**Ube2l6, Ubiquitin/ISG15-conjugating enzyme E2 L6, Rattus norvegicus**

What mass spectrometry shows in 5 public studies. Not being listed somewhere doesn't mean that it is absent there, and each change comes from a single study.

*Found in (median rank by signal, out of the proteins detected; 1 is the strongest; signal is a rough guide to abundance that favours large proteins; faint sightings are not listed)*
• PC12 cells — rank 1400 of 3900 (1 study)
• INS-1 cells — rank 2400 of 4600 (1 study)
• INS-1E cells — rank 6700 of 10000 (1 study)

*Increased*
• angiotumoroids of primary rat breast tumor cells co-cultured with adipose-derived microvascular fragments in low-attachment culture vs spheroids of rat adipose-derived microvascular fragments grown in low-attachment culture | angiotumoroid (tumor cells plus microvascular fragments) vs microvascular fragment spheroid | 1.8x (n=4)
• hippocampus of young (1.5-month-old) male rats | NHE6 knockout vs wild type | 1.6x (n=7)
• hippocampus of 8.5-month-old male rats | NHE6 knockout vs wild type | 2.1x (n=7)